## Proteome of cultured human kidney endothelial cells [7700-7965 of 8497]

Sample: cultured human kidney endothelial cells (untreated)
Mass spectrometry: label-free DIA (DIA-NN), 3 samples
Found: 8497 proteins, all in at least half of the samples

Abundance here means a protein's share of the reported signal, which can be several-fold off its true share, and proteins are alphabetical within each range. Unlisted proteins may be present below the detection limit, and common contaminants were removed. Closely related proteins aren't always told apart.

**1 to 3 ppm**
4-aminobutyrate aminotransferase, mitochondrial (ABAT) [P80404]
Protein Abitram (ABITRAM) [Q9NX38]
Atypical chemokine receptor 3 (ACKR3) [P25106]
Disintegrin and metalloproteinase domain-containing protein 23 (ADAM23) [O75077]
ADAMTS-like protein 4 (ADAMTSL4) [Q6UY14]
tRNA-specific adenosine deaminase 1 (ADAT1) [Q9BUB4]
Manganese-dependent ADP-ribose/CDP-alcohol diphosphatase (ADPRM) [Q3LIE5]
Adipocyte enhancer-binding protein 1 (AEBP1) [Q8IUX7]
Angiogenic factor with G patch and FHA domains 1 (AGGF1) [Q8N302]
Allograft inflammatory factor 1-like (AIF1L) [Q9BQI0]
Akirin-2 (AKIRIN2) [Q53H80]
Protein angel homolog 2 (ANGEL2) [Q5VTE6]
Ankyrin repeat domain-containing protein 46 (ANKRD46) [Q86W74]
Ankyrin repeat domain-containing protein 49 (ANKRD49) [Q8WVL7]
Adenomatous polyposis coli protein (APC) [P25054]
AT-rich interactive domain-containing protein 3A (ARID3A) [Q99856]
Aspartate beta-hydroxylase domain-containing protein 2 (ASPHD2) [Q6ICH7]
ATPase family AAA domain-containing protein 2B (ATAD2B) [Q9ULI0]
B-cell CLL/lymphoma 9 protein (BCL9) [O00512]
Bridge-like lipid transfer protein family member 3B (BLTP3B) [A0JNW5]
Breast cancer metastasis-suppressor 1-like protein (BRMS1L) [Q5PSV4]
BTB/POZ domain-containing protein 2 (BTBD2) [Q9BX70]
UPF0547 protein C16orf87 (C16orf87) [Q6PH81]
Complement C1r subcomponent-like protein (C1RL) [Q9NZP8]
C2 domain-containing protein 3 (C2CD3) [Q4AC94]
Coiled-coil domain-containing protein 149 (CCDC149) [Q6ZUS6]
G1/S-specific cyclin-D3 (CCND3) [P30281]
Serine-rich coiled-coil domain-containing protein 2 (CCSER2) [Q9H7U1]
Cell division cycle-associated 7-like protein (CDCA7L) [Q96GN5]
Borealin (CDCA8) [Q53HL2]
Centromere protein I (CENPI) [Q92674]
Centrosomal protein of 120 kDa (CEP120) [Q8N960]
Centrosomal protein of 164 kDa (CEP164) [Q9UPV0]
Centrosomal protein of 290 kDa (CEP290) [O15078]
Centrosome-associated protein 350 (CEP350) [Q5VT06]
Cilia- and flagella-associated protein 157 (CFAP157) [Q5JU67]
Chromodomain-helicase-DNA-binding protein 6 (CHD6) [Q8TD26]
Chromodomain-helicase-DNA-binding protein 9 (CHD9) [Q3L8U1]
Rab proteins geranylgeranyltransferase component A 2 (CHML) [P26374]
Beta-chimaerin (CHN2) [P52757]
CDGSH iron-sulfur domain-containing protein 3, mitochondrial (CISD3) [P0C7P0]
Chemokine-like factor (CKLF) [Q9UBR5]
H(+)/Cl(-) exchange transporter 5 (CLCN5) [P51795]
Protein CLN8 (CLN8) [Q9UBY8]
Centrobin (CNTROB) [Q8N137]
Collagen alpha-5(IV) chain (COL4A5) [P29400]
Collagen alpha-6(IV) chain (COL4A6) [Q14031]
Atypical kinase COQ8A, mitochondrial (COQ8A) [Q8NI60]
Coronin-2A (CORO2A) [Q92828]
DALR anticodon-binding domain-containing protein 3 (DALRD3) [Q5D0E6]
DDB1- and CUL4-associated factor 10 (DCAF10) [Q5QP82]
Differentially expressed in FDCP 8 homolog (DEF8) [Q6ZN54]
DENN domain-containing protein 1A (DENND1A) [Q8TEH3]
Protein DEPP1 (DEPP1) [Q9NTK1]
Integral membrane protein DGCR2/IDD (DGCR2) [P98153]
Delta-like protein 4 (DLL4) [Q9NR61]
DnaJ homolog subfamily B member 9 (DNAJB9) [Q9UBS3]
Dual serine/threonine and tyrosine protein kinase (DSTYK) [Q6XUX3]
Dual specificity tyrosine-phosphorylation-regulated kinase 1B (DYRK1B) [Q9Y463]
E2F-associated phosphoprotein (EAPP) [Q56P03]
EEF1A lysine methyltransferase 2 (EEF1AKMT2) [Q5JPI9]
EGF-containing fibulin-like extracellular matrix protein 2 (EFEMP2) [O95967]
Ectonucleotide pyrophosphatase/phosphodiesterase family member 1 (ENPP1) [P22413]
Enhancer of polycomb homolog 1 (EPC1) [Q9H2F5]
Serine/threonine-protein kinase/endoribonuclease IRE1 (ERN1) [O75460]
Steroid hormone receptor ERR1 (ESRRA) [P11474]
Serine protease FAM111B (FAM111B) [Q6SJ93]
Protein FAM193A (FAM193A) [P78312]
Fibrosin-1-like protein (FBRSL1) [Q9HCM7]
F-box only protein 17 (FBXO17) [Q96EF6]
F-box/WD repeat-containing protein 5 (FBXW5) [Q969U6]
F-box/WD repeat-containing protein 8 (FBXW8) [Q8N3Y1]
Protein fem-1 homolog B (FEM1B) [Q9UK73]
Fasciculation and elongation protein zeta-1 (FEZ1) [Q99689]
FYVE, RhoGEF and PH domain-containing protein 6 (FGD6) [Q6ZV73]
Fidgetin-like protein 1 (FIGNL1) [Q6PIW4]
Leucine-rich repeat transmembrane protein FLRT3 (FLRT3) [Q9NZU0]
Forkhead box protein C1 (FOXC1) [Q12948]
Forkhead box protein J2 (FOXJ2) [Q9P0K8]
FERM domain-containing protein 4B (FRMD4B) [Q9Y2L6]
FUN14 domain-containing protein 1 (FUNDC1) [Q8IVP5]
Fizzy-related protein homolog (FZR1) [Q9UM11]
Neutral alpha-glucosidase C (GANC) [Q8TET4]
GATA zinc finger domain-containing protein 1 (GATAD1) [Q8WUU5]
PDZ domain-containing protein GIPC3 (GIPC3) [Q8TF64]
Glycerate kinase (GLYCTK) [Q8IVS8]
GON-4-like protein (GON4L/YY1AP1) [Q3T8J9]
Glycerol-3-phosphate acyltransferase 1, mitochondrial (GPAM) [Q9HCL2]
G patch domain-containing protein 1 (GPATCH1) [Q9BRR8]
Alanine aminotransferase 2 (GPT2) [Q8TD30]
GTP-binding protein 2 (GTPBP2) [Q9BX10]
G2 and S phase-expressed protein 1 (GTSE1) [Q9NYZ3]
E3 ubiquitin-protein ligase HACE1 (HACE1) [Q8IYU2]
Polyamine deacetylase HDAC10 (HDAC10) [Q969S8]
Transcription factor HES-1 (HES1) [Q14469]
Hyaluronan mediated motility receptor (HMMR) [O75330]
Voltage-gated hydrogen channel 1 (HVCN1) [Q96D96]
Little elongation complex subunit 2 (ICE2) [Q659A1]
Insulin-like growth factor-binding protein 3 (IGFBP3) [P17936]
Inhibitor of growth protein 3 (ING3) [Q9NXR8]
Inositol polyphosphate 4-phosphatase type II (INPP4B) [O15327]
Interferon regulatory factor 1 (IRF1) [P10914]
Integrin beta-1-binding protein 1 (ITGB1BP1) [O14713]
Tyrosine-protein kinase JAK2 (JAK2) [O60674]
Junction-mediating and -regulatory protein (JMY) [Q8N9B5]
Kalirin (KALRN) [O60229]
Histone acetyltransferase KAT6A (KAT6A) [Q92794]
Calcium-activated potassium channel subunit alpha-1 (KCNMA1) [Q12791]
Keratinocyte-associated transmembrane protein 2 (KCT2) [Q8NC54]
BTB/POZ domain-containing protein KCTD2 (KCTD2) [Q14681]
BTB/POZ domain-containing protein KCTD3 (KCTD3) [Q9Y597]
Uncharacterized protein KIAA0513 (KIAA0513) [O60268]
Kinesin-like protein KIF7 (KIF7) [Q2M1P5]
Kinesin-like protein KIFC3 (KIFC3) [Q9BVG8]
Kit ligand (KITLG) [P21583]
Krueppel-like factor 13 (KLF13) [Q9Y2Y9]
Kelch-like protein 26 (KLHL26) [Q53HC5]
Kelch-like protein 3 (KLHL3) [Q9UH77]
Small kinetochore-associated protein (KNSTRN) [Q9Y448]
La-related protein 6 (LARP6) [Q9BRS8]
Ligand-dependent corepressor (LCOR) [Q96JN0]
Ligand-dependent nuclear receptor corepressor-like protein (LCORL) [Q8N3X6]
Leptin receptor (LEPR) [P48357]
Hormone-sensitive lipase (LIPE) [Q05469]
Ligand of Numb protein X 2 (LNX2) [Q8N448]
Leucine-rich repeats and immunoglobulin-like domains protein 3 (LRIG3) [Q6UXM1]
Lymphocyte antigen 96 (LY96) [Q9Y6Y9]
Lysosomal-trafficking regulator (LYST) [Q99698]
C-Jun-amino-terminal kinase-interacting protein 3 (MAPK8IP3) [Q9UPT6]
MAP/microtubule affinity-regulating kinase 4 (MARK4) [Q96L34]
Microtubule-associated serine/threonine-protein kinase 2 (MAST2) [Q6P0Q8]
Myc-associated zinc finger protein (MAZ) [P56270]
Microspherule protein 1 (MCRS1) [Q96EZ8]
Mitochondrial calcium uniporter regulator 1 (MCUR1) [Q96AQ8]
Multiple epidermal growth factor-like domains protein 9 (MEGF9) [Q9H1U4]
Probable methyltransferase-like protein 25 (METTL25) [Q8N6Q8]
Beta-1,3-N-acetylglucosaminyltransferase manic fringe (MFNG) [O00587]
Major facilitator superfamily domain-containing protein 3 (MFSD3) [Q96ES6]
Mitoguardin 1 (MIGA1) [Q8NAN2]
Ubiquitin carboxyl-terminal hydrolase MINDY-2 (MINDY2) [Q8NBR6]
E3 ubiquitin-protein ligase makorin-1 (MKRN1) [Q9UHC7]
Peptide chain release factor 1-like, mitochondrial (MTRF1L) [Q9UGC7]
NAC-alpha domain-containing protein 1 (NACAD) [O15069]
H/ACA ribonucleoprotein complex non-core subunit NAF1 (NAF1) [Q96HR8]
Nuclear factor 1 X-type (NFIX) [Q14938]
NF-kappa-B inhibitor-like protein 1 (NFKBIL1) [Q9UBC1]
Ninein (NIN) [Q8N4C6]
Neuroligin-4, Y-linked (NLGN4Y) [Q8NFZ3]
Atrial natriuretic peptide receptor 1 (NPR1) [P16066]
GATOR1 complex protein NPRL2 (NPRL2) [Q8WTW4]
Nuclear receptor subfamily 2 group C member 1 (NR2C1) [P13056]
Nuclear receptor subfamily 2 group F member 6 (NR2F6) [P10588]
2-oxoglutarate and iron-dependent oxygenase domain-containing protein 2 (OGFOD2) [Q6N063]
OTU domain-containing protein 5 (OTUD5) [Q96G74]
PAS domain-containing serine/threonine-protein kinase (PASK) [Q96RG2]
Pre-B-cell leukemia transcription factor 3 (PBX3) [P40426]
Protocadherin gamma-B4 (PCDHGB4/PCDHGB5) [Q9UN71]
Polycomb group RING finger protein 2 (PCGF2) [P35227]
Polycomb group RING finger protein 6 (PCGF6) [Q9BYE7]
PCNA-associated factor (PCLAF) [Q15004]
Peroxisome assembly protein 26 (PEX26) [Q7Z412]
E3 SUMO-protein ligase PIAS2 (PIAS2) [O75928]
Phosphatidylinositol N-acetylglucosaminyltransferase subunit H (PIGH) [Q14442]
Phosphoinositide-3-kinase-interacting protein 1 (PIK3IP1) [Q96FE7]
Phosphatidylinositol 3-kinase regulatory subunit beta (PIK3R2) [O00459]
Membrane-associated phosphatidylinositol transfer protein 3 (PITPNM3) [Q9BZ71]
Phospholipase A1 member A (PLA1A) [Q53H76]
Secretory phospholipase A2 receptor (PLA2R1) [Q13018]
Puratrophin-1 (PLEKHG4) [Q58EX7]
Pleckstrin homology domain-containing family H member 3 (PLEKHH3) [Q7Z736]
Pleckstrin homology domain-containing family J member 1 (PLEKHJ1) [Q9NW61]
Phospholipid transfer protein (PLTP) [P55058]
Plexin-A1 (PLXNA1) [Q9UIW2]
Xaa-Arg dipeptidase (PM20D2) [Q8IYS1]
DNA polymerase epsilon catalytic subunit A (POLE) [Q07864]
DNA polymerase iota (POLI) [Q9UNA4]
Protein phosphatase 1 regulatory subunit 35 (PPP1R35) [Q8TAP8]
Protein phosphatase 1 regulatory subunit 3E (PPP1R3E) [Q9H7J1]
Proline and serine-rich protein 3 (PROSER3) [Q2NL68]
Prospero homeobox protein 1 (PROX1) [Q92786]
Proline-rich protein 5-like (PRR5L) [Q6MZQ0]
Securin (PTTG1) [O95997]
Glutamine and serine-rich protein 1 (QSER1) [Q2KHR3]
Coiled-coil domain-containing protein R3HCC1L (R3HCC1L) [Q7Z5L2]
DNA repair protein RAD51 homolog 1 (RAD51) [Q06609]
Helicase ARIP4 (RAD54L2) [Q9Y4B4]
Ral GTPase-activating protein subunit alpha-1 (RALGAPA1) [Q6GYQ0]
Roquin-2 (RC3H2) [Q9HBD1]
Calcipressin-1 (RCAN1) [P53805]
Transcription factor RelB (RELB) [Q01201]
RE1-silencing transcription factor (REST) [Q13127]
E3 ubiquitin-protein ligase rififylin (RFFL) [Q8WZ73]
Repulsive guidance molecule B (RGMB) [Q6NW40]
Regulator of G-protein signaling 17 (RGS17) [Q9UGC6]
RILP-like protein 2 (RILPL2) [Q969X0]
Rho-related GTP-binding protein RhoE (RND3) [P61587]
E3 ubiquitin-protein ligase RNF115 (RNF115) [Q9Y4L5]
E3 ubiquitin-protein ligase RNF187 (RNF187) [Q5TA31]
Rotatin (RTTN) [Q86VV8]
AP-4 complex accessory subunit RUSC2 (RUSC2) [Q8N2Y8]
S phase cyclin A-associated protein in the endoplasmic reticulum (SCAPER) [Q9BY12]
Scavenger receptor class F member 2 (SCARF2) [Q96GP6]
Signal peptide, CUB and EGF-like domain-containing protein 1 (SCUBE1) [Q8IWY4]
Serologically defined colon cancer antigen 8 (SDCCAG8) [Q86SQ7]
Protein SERAC1 (SERAC1) [Q96JX3]
Secretion-regulating guanine nucleotide exchange factor (SERGEF) [Q9UGK8]
Sestrin-1 (SESN1) [Q9Y6P5]
SIN3-HDAC complex-associated factor (SINHCAF) [Q9NP50]
Signal-induced proliferation-associated 1-like protein 2 (SIPA1L2) [Q9P2F8]
NAD-dependent protein deacetylase sirtuin-1 (SIRT1) [Q96EB6]
Spindle and kinetochore-associated protein 3 (SKA3) [Q8IX90]
Glucose-6-phosphate exchanger SLC37A1 (SLC37A1) [P57057]
Sodium/hydrogen exchanger 7 (SLC9A7) [Q96T83]
Acid sphingomyelinase-like phosphodiesterase 3b (SMPDL3B) [Q92485]
Sorting nexin-25 (SNX25) [Q9H3E2]
Sorbin and SH3 domain-containing protein 1 (SORBS1) [Q9BX66]
Transcription factor SOX-13 (SOX13) [Q9UN79]
Transcription factor Sp2 (SP2) [Q02086]
Spindle and centriole-associated protein 1 (SPICE1) [Q8N0Z3]
Spondin-1 (SPON1) [Q9HCB6]
Protein sprouty homolog 4 (SPRY4) [Q9C004]
Sin3 histone deacetylase corepressor complex component SDS3 (SUDS3) [Q9H7L9]
Transcription initiation protein SPT3 homolog (SUPT3H) [O75486]
TGF-beta-activated kinase 1 and MAP3K7-binding protein 3 (TAB3) [Q8N5C8]
Transcriptional adapter 3 (TADA3) [O75528]
TAF5-like RNA polymerase II p300/CBP-associated factor-associated factor 65 kDa subunit 5L (TAF5L) [O75529]
Peroxynitrite isomerase THAP4 (THAP4) [Q8WY91]
Transducin-like enhancer protein 4 (TLE4) [Q04727]
BOS complex subunit TMEM147 (TMEM147) [Q9BVK8]
Protein O-mannosyl-transferase TMEM260 (TMEM260) [Q9NX78]
Trimeric intracellular cation channel type B (TMEM38B) [Q9NVV0]
Tumor necrosis factor ligand superfamily member 10 (TNFSF10) [P50591]
Trinucleotide repeat-containing gene 18 protein (TNRC18) [O15417]
Thymocyte selection-associated high mobility group box protein TOX (TOX) [O94900]
Two pore channel protein 1 (TPCN1) [Q9ULQ1]
Tubulin polymerization-promoting protein (TPPP) [O94811]
Tubulin polymerization-promoting protein family member 3 (TPPP3) [Q9BW30]
TRAF3-interacting protein 1 (TRAF3IP1) [Q8TDR0]
Trafficking kinesin-binding protein 2 (TRAK2) [O60296]
E3 ubiquitin-protein ligase TRIM68 (TRIM68) [Q6AZZ1]
Tetratricopeptide repeat protein 8 (TTC8) [Q8TAM2]
Transcription termination factor 2 (TTF2) [Q9UNY4]
Twinkle mtDNA helicase (TWNK) [Q96RR1]
UL16-binding protein 2 (ULBP2) [Q9BZM5]
UL16-binding protein 3 (ULBP3) [Q9BZM4]
Putative E3 ubiquitin-protein ligase UNKL (UNKL) [Q9H9P5]
Ubiquitin carboxyl-terminal hydrolase 22 (USP22) [Q9UPT9]
Ubiquitin carboxyl-terminal hydrolase 46 (USP46) [P62068]
GATOR2 complex protein WDR24 (WDR24) [Q96S15]
WD repeat-containing protein 35 (WDR35) [Q9P2L0]
WD repeat-containing protein 41 (WDR41) [Q9HAD4]
WD repeat, SAM and U-box domain-containing protein 1 (WDSUB1) [Q8N9V3]
Protein YIPF1 (YIPF1) [Q9Y548]
Zinc finger and BTB domain-containing protein 11 (ZBTB11) [O95625]
Zinc finger and BTB domain-containing protein 40 (ZBTB40) [Q9NUA8]
Zinc finger and BTB domain-containing protein 7B (ZBTB7B) [O15156]
Zinc finger CCHC domain-containing protein 24 (ZCCHC24) [Q8N2G6]
Palmitoyltransferase ZDHHC2 (ZDHHC2) [Q9UIJ5]
Palmitoyltransferase ZDHHC4 (ZDHHC4) [Q9NPG8]
Zinc finger protein 64 (ZFP64) [Q9NTW7]
Zinc fingers and homeoboxes protein 2 (ZHX2) [Q9Y6X8]
Zinc finger MYM-type protein 1 (ZMYM1) [Q5SVZ6]
Zinc finger protein 358 (ZNF358) [Q9NW07]
Zinc finger protein 608 (ZNF608) [Q9ULD9]
Zinc finger protein 701 (ZNF701) [Q9NV72]
Zinc finger protein 771 (ZNF771) [Q7L3S4]